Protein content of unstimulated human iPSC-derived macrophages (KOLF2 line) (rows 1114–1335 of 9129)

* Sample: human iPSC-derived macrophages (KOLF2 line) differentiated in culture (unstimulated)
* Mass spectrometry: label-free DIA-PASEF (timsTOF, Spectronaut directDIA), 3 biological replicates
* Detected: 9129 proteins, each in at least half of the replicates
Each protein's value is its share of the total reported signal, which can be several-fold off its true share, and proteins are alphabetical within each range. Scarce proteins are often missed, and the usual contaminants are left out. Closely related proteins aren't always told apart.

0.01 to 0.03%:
* ACAD9
* ACADVL
* ACIN1
* ACSF2
* ACSL3
* ADISSP
* AIMP1
* AKR1B1
* ALCAM
* ALDH6A1
* ANP32B
* APEH
* APIP
* ATP2B2
* ATP5F1E/ATP5F1EP2
* ATP6V0C
* ATP6V1F
* BCAS2
* BDH1
* C11orf54
* C1QB
* CAB39L
* CAD
* CAPN1
* CASK
* CBX5
* CD2AP
* CD9
* CIAO1
* CLPB
* CLPX
* CNTNAP3B/CNTNAP3
* COMMD10
* COMMD4
* COPS3
* COPS6
* CORO1B
* CPPED1
* CPSF2
* CPSF6
* CSTF2
* CTCF
* CTNND1
* CYC1
* CYP51A1
* DAP3
* DBT
* DDB1
* DDT
* DNAJB1
* DPP3
* DTX3L
* ECPAS
* EEA1
* EFHD2
* EHD3
* EIF2S1
* EIF4E
* EIF4G2
* EIF6
* ELAVL1
* ELMO2
* ENG
* EPB41L3
* FAHD1
* FHOD1
* FIP1L1
* FKBP1A
* FKBP4
* FLNC
* GAK
* GALNS
* GALNT2
* GAR1
* GBE1
* GEMIN4
* GET3
* GGT1
* GLA
* GLOD4
* GOSR2
* GPS1
* GPSM3
* HCCS
* HINT1
* HK3
* HMOX1
* HP1BP3
* HRAS
* HS1BP3
* HSD17B11
* IFIH1
* IFITM3
* IGF2BP2
* IGF2R
* IKBKB
* ISCA1
* IST1
* ITGA5
* ITGAM
* KPNA3
* LSM2
* LUC7L2
* MBOAT7
* MCCC1
* MCM5
* MGAM
* MMAB
* MPST
* MRPL11
* MRPL23
* MRPL46
* MRPS11
* MRPS6
* MTHFD1L
* MTX2
* MYADM
* MYO1F
* NACA2
* NAPRT
* NDUFA4
* NDUFV1
* NDUFV2
* NELFB
* NME1
* NMES1
* NSFL1C
* NT5C2
* NT5DC2
* NUMA1
* NUP98
* OPLAH
* PAFAH1B1
* PCCB
* PDCD11
* PFDN5
* PFKM
* PIK3CG
* PIK3R1
* PLCB2
* PLCG2
* PLP2
* PLTP
* PNPT1
* POLDIP3
* PPFIA1
* PPP2R2A
* PPT1
* PRMT1
* PSMB1
* PSMC6
* PSMD14
* PSMD5
* PSME1
* PTGR3
* PTPN11
* QDPR
* RAB3IL1
* RAE1
* RANGAP1
* RBFOX2
* RBM39
* RCN1
* RDH11
* RNF213
* RPL10
* RPL13
* RSL1D1
* RTRAF
* RUVBL2
* SACM1L
* SARS1
* SEC24A
* SEMA6B
* SERPINE1
* SET
* SH3KBP1
* SLC16A3
* SLC25A12
* SLC25A13
* SMARCA5
* SNRPC
* SNRPG
* SNU13
* SPAG9
* SPCS1
* SPR
* SPTBN1
* SRP68
* STT3B
* STXBP3
* SUCLA2
* SUMO3
* SURF1
* TAGLN
* THOC3
* TMED7
* TMED9
* TMEM256
* TMEM258
* TOR1AIP1
* TPM2
* TRMT112
* TUBB2A
* TXNL1
* TXNRD1
* U2AF1
* UBA6
* UBE2V2
* UCHL3
* UGDH
* UQCRQ
* USP10
* USP5
* UVRAG
* VNN2
* WDR82
* WDR91
* YARS1
* YIPF4
* YWHAQ
* ZMPSTE24